== Proteome of West Nile virus-infected cultured mouse cerebral cortex neurons (1 to 220 of 4850) ==

Cultured neurons from mouse cerebral cortex were infected with West Nile virus, a mosquito-borne flavivirus of the same genus as dengue and Zika viruses that can infect neurons and cause encephalitis. The study used both wild-type and mutant virus, and the samples here are labelled only as infected.

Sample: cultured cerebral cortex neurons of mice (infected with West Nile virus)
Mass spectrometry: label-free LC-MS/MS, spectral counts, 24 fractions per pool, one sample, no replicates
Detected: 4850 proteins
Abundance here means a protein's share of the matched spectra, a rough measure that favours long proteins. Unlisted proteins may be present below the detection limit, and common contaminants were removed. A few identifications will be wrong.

Actin, cytoplasmic 1 (Actb/Actg1) [P60710]: 2%; Tubulin alpha-1A chain (Tuba1a) [P68369]: 1.5%; Tubulin beta-2B chain (Tubb2b) [Q9CWF2]: 0.82%; Microtubule-associated protein 1B (Map1b) [P14873]: 0.72%; Tubulin beta-2A chain (Tubb2a/Tubb2b) [Q7TMM9]: 0.7%; Glyceraldehyde-3-phosphate dehydrogenase (Gapdh) [P16858]: 0.65%; Cytoplasmic dynein 1 heavy chain 1 (Dync1h1) [Q9JHU4]: 0.62%; Elongation factor 1-alpha 1 (Eef1a1) [P10126]: 0.59%; Tubulin beta-5 chain (Tubb5) [P99024]: 0.51%; Ubiquitin-like modifier-activating enzyme 1 (Uba1) [Q02053]: 0.48%; Dihydropyrimidinase-related protein 3 (Dpysl3) [Q62188]: 0.45%; Dihydropyrimidinase-related protein 1 (Crmp1) [P97427]: 0.44%; 60 kDa heat shock protein, mitochondrial (Hspd1) [P63038]: 0.43%; Dihydropyrimidinase-related protein 2 (Dpysl2) [O08553]: 0.41%; Elongation factor 2 (Eef2) [P58252]: 0.41%; Heat shock protein HSP 90-beta (Hsp90ab1) [P11499]: 0.4%; ATP synthase F(1) complex catalytic subunit beta, mitochondrial (Atp5f1b) [P56480]: 0.4%; Microtubule-associated protein 2 (Map2) [P20357]: 0.37%; Histone H4 (H4c1) [P62806]: 0.37%; Heat shock cognate 71 kDa protein (Hspa8) [P63017]: 0.37%; Myosin-10 (Myh10) [Q61879]: 0.37%; Tubulin beta-3 chain (Tubb3) [Q9ERD7]: 0.37%; Transitional endoplasmic reticulum ATPase (Vcp) [Q01853]: 0.35%; Heterogeneous nuclear ribonucleoproteins A2/B1 (Hnrnpa2b1) [O88569]: 0.33%; Creatine kinase B-type (Ckb) [Q04447]: 0.32%; 14-3-3 protein epsilon (Ywhae) [P62259]: 0.32%; Clathrin heavy chain 1 (Cltc) [Q68FD5]: 0.31%.
T-complex protein 1 subunit beta (Cct2) [P80314]: 0.31%; Spectrin alpha chain, non-erythrocytic 1 (Sptan1) [P16546]: 0.3%; Histone H2B type 1-B (H2bc3/H2bc4/H2bc7/…) [Q64475]: 0.29%; 14-3-3 protein zeta/delta (Ywhaz) [P63101]: 0.29%; Pyruvate kinase PKM (Pkm) [P52480]: 0.29%; Heterogeneous nuclear ribonucleoprotein U (Hnrnpu) [Q8VEK3]: 0.28%; Microtubule-actin cross-linking factor 1, isoforms 1/2/3/4 (Macf1) [Q9QXZ0]: 0.27%; Histone H2A type 1-F (Hist1h2af/H2ac12/H2ac15/…) [Q8CGP5]: 0.26%; ATP synthase F(1) complex subunit alpha, mitochondrial (Atp5f1a) [Q03265]: 0.26%; Vimentin (Vim) [P20152]: 0.26%; Matrin-3 (Matr3) [Q8K310]: 0.26%; Heterogeneous nuclear ribonucleoprotein A1 (Hnrnpa1) [P49312]: 0.26%; Isocitrate dehydrogenase [NADP] cytoplasmic (Idh1) [O88844]: 0.24%; Peptidyl-prolyl cis-trans isomerase A (Ppia) [P17742]: 0.24%; Fatty acid synthase (Fasn) [P19096]: 0.24%; Heterogeneous nuclear ribonucleoprotein K (Hnrnpk) [P61979]: 0.24%; Heat shock protein HSP 90-alpha (Hsp90aa1) [P07901]: 0.24%; Tubulin beta-4B chain (Tubb4b) [P68372]: 0.23%; Alpha-enolase (Eno1) [P17182]: 0.23%; Transketolase (Tkt) [P40142]: 0.23%; Neural cell adhesion molecule 1 (Ncam1) [P13595]: 0.22%; Fascin (Fscn1) [Q61553]: 0.22%; Ubiquitin carboxyl-terminal hydrolase isozyme L1 (Uchl1) [Q9R0P9]: 0.22%; Reticulon-4 (Rtn4) [Q99P72]: 0.21%; Lamin-B1 (Lmnb1) [P14733]: 0.21%; Guanine nucleotide-binding protein G(I)/G(S)/G(T) subunit beta-1 (Gnb1) [P62874]: 0.21%; Actin, cytoplasmic 2 (Actg1) [P63260]: 0.21%.
Dihydropyrimidinase-related protein 5 (Dpysl5) [Q9EQF6]: 0.21%; Splicing factor, proline- and glutamine-rich (Sfpq) [Q8VIJ6]: 0.2%; Endoplasmin (Hsp90b1) [P08113]: 0.2%; Cofilin-1 (Cfl1) [P18760]: 0.19%; Heterogeneous nuclear ribonucleoprotein H (Hnrnph1/Hnrnph2) [O35737]: 0.19%; T-complex protein 1 subunit eta (Cct7) [P80313]: 0.19%; T-complex protein 1 subunit zeta (Cct6a) [P80317]: 0.18%; Fatty acid-binding protein, brain (Fabp7) [P51880]: 0.18%; Rab GDP dissociation inhibitor alpha (Gdi1) [P50396]: 0.18%; Non-POU domain-containing octamer-binding protein (Nono) [Q99K48]: 0.18%; Tubulin beta-4A chain (Tubb4a) [Q9D6F9]: 0.17%; Heterogeneous nuclear ribonucleoprotein A3 (Hnrnpa3) [Q8BG05]: 0.17%; Hydroxymethylglutaryl-CoA synthase, cytoplasmic (Hmgcs1) [Q8JZK9]: 0.17%; Histone H3.2 (H3c2/H3-3a/H3-5) [P84228]: 0.16%; Heterogeneous nuclear ribonucleoprotein A0 (Hnrnpa0) [Q9CX86]: 0.16%; Heterogeneous nuclear ribonucleoprotein L (Hnrnpl) [Q8R081]: 0.16%; ATP-dependent RNA helicase A (Dhx9) [O70133]: 0.16%; Serine/threonine-protein kinase DCLK1 (Dclk1) [Q9JLM8]: 0.15%; Malate dehydrogenase, mitochondrial (Mdh2) [P08249]: 0.15%; T-complex protein 1 subunit epsilon (Cct5) [P80316]: 0.15%; Heat shock 70 kDa protein 4 (Hspa4) [Q61316]: 0.15%; T-complex protein 1 subunit delta (Cct4) [P80315]: 0.15%; T-complex protein 1 subunit alpha (Tcp1) [P11983]: 0.15%; 14-3-3 protein gamma (Ywhag) [P61982]: 0.15%; Nucleolin (Ncl) [P09405]: 0.15%; Calreticulin (Calr) [P14211]: 0.15%; Neuronal migration protein doublecortin (Dcx) [O88809]: 0.14%.
Heterogeneous nuclear ribonucleoprotein M (Hnrnpm) [Q9D0E1]: 0.14%; Non-selective voltage-gated ion channel VDAC1 (Vdac1) [Q60932]: 0.14%; Spectrin beta chain, non-erythrocytic 1 (Sptbn1) [Q62261]: 0.14%; Drebrin (Dbn1) [Q9QXS6]: 0.14%; Rab GDP dissociation inhibitor beta (Gdi2) [Q61598]: 0.14%; Eukaryotic initiation factor 4A-I (Eif4a1) [P60843]: 0.14%; Aconitate hydratase, mitochondrial (Aco2) [Q99KI0]: 0.14%; Protein disulfide-isomerase A3 (Pdia3) [P27773]: 0.14%; Sodium/potassium-transporting ATPase subunit alpha-3 (Atp1a3) [Q6PIC6]: 0.14%; Acetyl-CoA acetyltransferase, cytosolic (Acat2) [Q8CAY6]: 0.14%; Large ribosomal subunit protein uL6 (Rpl9) [P51410]: 0.13%; Dynactin subunit 1 (Dctn1) [O08788]: 0.13%; Kinesin heavy chain isoform 5C (Kif5c) [P28738]: 0.13%; Heterogeneous nuclear ribonucleoprotein D0 (Hnrnpd) [Q60668]: 0.13%; Fatty acid-binding protein 5 (Fabp5) [Q05816]: 0.13%; DNA topoisomerase 2-beta (Top2b) [Q64511]: 0.12%; Y-box-binding protein 1 (Ybx1/Ybx2/Ybx3) [P62960]: 0.12%; High mobility group protein B1 (Hmgb1) [P63158]: 0.12%; Syntaxin-binding protein 1 (Stxbp1) [O08599]: 0.12%; 14-3-3 protein theta (Ywhaq) [P68254]: 0.12%; Serine/threonine-protein phosphatase 2A 65 kDa regulatory subunit A alpha isoform (Ppp2r1a) [Q76MZ3]: 0.12%; Protein disulfide-isomerase (P4hb) [P09103]: 0.12%; T-complex protein 1 subunit theta (Cct8) [P42932]: 0.12%; T-complex protein 1 subunit gamma (Cct3) [P80318]: 0.12%; Fructose-bisphosphate aldolase A (Aldoa) [P05064]: 0.12%; Phosphoglycerate kinase 1 (Pgk1) [P09411]: 0.12%; V-type proton ATPase subunit B, brain isoform (Atp6v1b2) [P62814]: 0.11%.
Succinyl-CoA:3-ketoacid coenzyme A transferase 1, mitochondrial (Oxct1) [Q9D0K2]: 0.11%; Pre-mRNA-processing-splicing factor 8 (Prpf8) [Q99PV0]: 0.11%; Microtubule-associated protein 4 (Map4) [P27546]: 0.11%; V-type proton ATPase catalytic subunit A (Atp6v1a) [P50516]: 0.11%; Triosephosphate isomerase (Tpi1) [P17751]: 0.11%; Neurobeachin (Nbea) [Q9EPN1]: 0.11%; Acetyl-CoA acetyltransferase, mitochondrial (Acat1) [Q8QZT1]: 0.11%; Heterogeneous nuclear ribonucleoprotein Q (Syncrip) [Q7TMK9]: 0.11%; Nuclear autoantigenic sperm protein (Nasp) [Q99MD9]: 0.11%; Nucleophosmin (Npm1) [Q61937]: 0.11%; Peroxiredoxin-2 (Prdx2) [Q61171]: 0.11%; Proliferation-associated protein 2G4 (Pa2g4) [P50580]: 0.11%; Bifunctional glutamate/proline--tRNA ligase (Eprs1) [Q8CGC7]: 0.11%; Unconventional myosin-Va (Myo5a) [Q99104]: 0.11%; Stathmin (Stmn1) [P54227]: 0.1%; Ubiquitin carboxyl-terminal hydrolase 5 (Usp5) [P56399]: 0.1%; U5 small nuclear ribonucleoprotein 200 kDa helicase (Snrnp200) [Q6P4T2]: 0.1%; Importin-5 (Ipo5) [Q8BKC5]: 0.1%; AP-2 complex subunit beta (Ap2b1) [Q9DBG3]: 0.1%; Spliceosome RNA helicase Ddx39b (Ddx39b) [Q9Z1N5]: 0.1%; Cytochrome b-c1 complex subunit 1, mitochondrial (Uqcrc1) [Q9CZ13]: 0.1%; Translationally-controlled tumor protein (Tpt1) [P63028]: 0.1%; Microtubule-associated protein tau (Mapt) [P10637]: 0.1%; Probable ATP-dependent RNA helicase DDX5 (Ddx5) [Q61656]: 0.1%; Small ribosomal subunit protein eS1 (Rps3a) [P97351]: 0.1%; E3 ubiquitin-protein ligase HUWE1 (Huwe1) [Q7TMY8]: 0.099%; Centrosomal protein of 170 kDa (Cep170) [Q6A065]: 0.098%.
cAMP-dependent protein kinase type II-beta regulatory subunit (Prkar2b) [P31324]: 0.097%; Nucleoprotein TPR (Tpr) [F6ZDS4]: 0.097%; Cullin-associated NEDD8-dissociated protein 1 (Cand1) [Q6ZQ38]: 0.097%; Leucine-rich PPR motif-containing protein, mitochondrial (Lrpprc) [Q6PB66]: 0.097%; Transcription intermediary factor 1-beta (Trim28) [Q62318]: 0.095%; Prolow-density lipoprotein receptor-related protein 1 (Lrp1) [Q91ZX7]: 0.095%; RNA-binding protein FUS (Fus) [P56959]: 0.094%; Heterogeneous nuclear ribonucleoprotein F (Hnrnpf) [Q9Z2X1]: 0.092%; Heat shock protein 105 kDa (Hsph1) [Q61699]: 0.092%; Nesprin-2 (Syne2) [Q6ZWQ0]: 0.092%; Eukaryotic translation initiation factor 3 subunit A (Eif3a) [P23116]: 0.091%; 26S proteasome non-ATPase regulatory subunit 2 (Psmd2) [Q8VDM4]: 0.091%; 26S proteasome non-ATPase regulatory subunit 1 (Psmd1) [Q3TXS7]: 0.09%; ATP-citrate synthase (Acly) [Q91V92]: 0.09%; Fructose-bisphosphate aldolase C (Aldoc) [P05063]: 0.09%; Myelin expression factor 2 (Myef2) [Q8C854]: 0.089%; Stress-induced-phosphoprotein 1 (Stip1) [Q60864]: 0.089%; Pre-mRNA-processing factor 19 (Prpf19) [Q99KP6]: 0.089%; Leucine--tRNA ligase, cytoplasmic (Lars1) [Q8BMJ2]: 0.088%; Histone H3.1 (H3c1) [P68433]: 0.088%; Cytoskeleton-associated protein 5 (Ckap5) [A2AGT5]: 0.087%; Ras-related protein Rab-1A (Rab1a) [P62821]: 0.086%; Neuromodulin (Gap43) [P06837]: 0.085%; Peptidyl-prolyl cis-trans isomerase FKBP4 (Fkbp4) [P30416]: 0.085%; Coronin-1C (Coro1c) [Q9WUM4]: 0.085%; Chromodomain-helicase-DNA-binding protein 4 (Chd4) [Q6PDQ2]: 0.085%; Interleukin enhancer-binding factor 3 (Ilf3) [Q9Z1X4]: 0.085%.
TP53-binding protein 1 (Tp53bp1) [P70399]: 0.085%; Ubiquitin-ribosomal protein eL40 fusion protein (Uba52/Rps27a/Ubb/…) [P62984]: 0.083%; Small ribosomal subunit protein uS12 (Rps23) [P62267]: 0.083%; Filamin-A (Flna) [Q8BTM8]: 0.083%; Calnexin (Canx) [P35564]: 0.083%; Guanine nucleotide-binding protein G(o) subunit alpha (Gnao1) [P18872]: 0.083%; Small ribosomal subunit protein uS3 (Rps3) [P62908]: 0.083%; Hexokinase-1 (Hk1) [P17710]: 0.083%; ADP/ATP translocase 2 (Slc25a5) [P51881]: 0.082%; PC4 and SFRS1-interacting protein (Psip1) [Q99JF8]: 0.082%; 116 kDa U5 small nuclear ribonucleoprotein component (Eftud2) [O08810]: 0.082%; Large ribosomal subunit protein uL4 (Rpl4) [Q9D8E6]: 0.081%; Myosin-9 (Myh9) [Q8VDD5]: 0.081%; TAR DNA-binding protein 43 (Tardbp) [Q921F2]: 0.081%; Small ribosomal subunit protein eS7 (Rps7) [P62082]: 0.081%; Heterogeneous nuclear ribonucleoprotein A/B (Hnrnpab) [Q99020]: 0.081%; Hypoxia up-regulated protein 1 (Hyou1) [Q9JKR6]: 0.081%; Farnesyl pyrophosphate synthase (Fdps) [Q920E5]: 0.081%; Eukaryotic translation initiation factor 5A-1 (Eif5a) [P63242]: 0.081%; Large ribosomal subunit protein uL3 (Rpl3) [P27659]: 0.08%; 26S proteasome regulatory subunit 6B (Psmc4) [P54775]: 0.08%; 26S proteasome regulatory subunit 6A (Psmc3) [O88685]: 0.08%; E3 ubiquitin-protein ligase UBR4 (Ubr4) [A2AN08]: 0.08%; Polyadenylate-binding protein 1 (Pabpc1) [P29341]: 0.079%; Myb-binding protein 1A (Mybbp1a) [Q7TPV4]: 0.079%; A-kinase anchor protein 9 (Akap9) [Q70FJ1]: 0.079%; Serine--tRNA ligase, cytoplasmic (Sars1) [P26638]: 0.078%.
Serine/arginine-rich splicing factor 1 (Srsf1) [Q6PDM2]: 0.077%; Protein disulfide-isomerase A6 (Pdia6) [Q922R8]: 0.077%; Interleukin enhancer-binding factor 2 (Ilf2) [Q9CXY6]: 0.077%; Sarcoplasmic/endoplasmic reticulum calcium ATPase 2 (Atp2a2) [O55143]: 0.076%; Splicing factor 3B subunit 1 (Sf3b1) [Q99NB9]: 0.076%; Coatomer subunit alpha (Copa) [Q8CIE6]: 0.076%; Phosphoglycerate mutase 1 (Pgam1) [Q9DBJ1]: 0.076%; Guanine nucleotide-binding protein G(I)/G(S)/G(T) subunit beta-2 (Gnb2) [P62880]: 0.076%; Histone H2B type 1-P (Hist1h2bp) [Q8CGP2]: 0.075%; Ankyrin-2 (Ank2) [Q8C8R3]: 0.075%; Golgi apparatus protein 1 (Glg1) [Q61543]: 0.075%; Nestin (Nes) [Q6P5H2]: 0.074%; Aspartate aminotransferase, mitochondrial (Got2) [P05202]: 0.074%; Cytosolic 10-formyltetrahydrofolate dehydrogenase (Aldh1l1) [Q8R0Y6]: 0.074%; Puromycin-sensitive aminopeptidase (Npepps) [Q11011]: 0.073%; Importin subunit beta-1 (Kpnb1) [P70168]: 0.073%; Malate dehydrogenase, cytoplasmic (Mdh1) [P14152]: 0.073%; Alanine--tRNA ligase, cytoplasmic (Aars1) [Q8BGQ7]: 0.073%; 26S proteasome regulatory subunit 4 (Psmc1) [P62192]: 0.073%; 14-3-3 protein beta/alpha (Ywhab) [Q9CQV8]: 0.072%; Nucleolar protein 58 (Nop58) [Q6DFW4]: 0.072%; Adenylyl cyclase-associated protein 1 (Cap1) [P40124]: 0.072%; Proteasome subunit alpha type-6 (Psma6) [Q9QUM9]: 0.072%; Far upstream element-binding protein 2 (Khsrp) [Q3U0V1]: 0.072%; 14-3-3 protein eta (Ywhah) [P68510]: 0.071%; Large ribosomal subunit protein uL18 (Rpl5) [P47962]: 0.071%; Histone H1.2 (H1-2) [P15864]: 0.071%.
GMP synthase [glutamine-hydrolyzing] (Gmps) [Q3THK7]: 0.071%; Proteasome subunit beta type-4 (Psmb4) [P99026]: 0.071%; Profilin-1 (Pfn1) [P62962]: 0.071%; Calcium/calmodulin-dependent protein kinase type II subunit beta (Camk2b) [P28652]: 0.07%.

The abundant host proteins are those of cortical neurons: actin, tubulins including Tubb3, MAP1B, MAP2, and the growth-cone proteins Dpysl2, Dpysl3 and Crmp1. Only mouse proteins are listed, so viral proteins are not represented.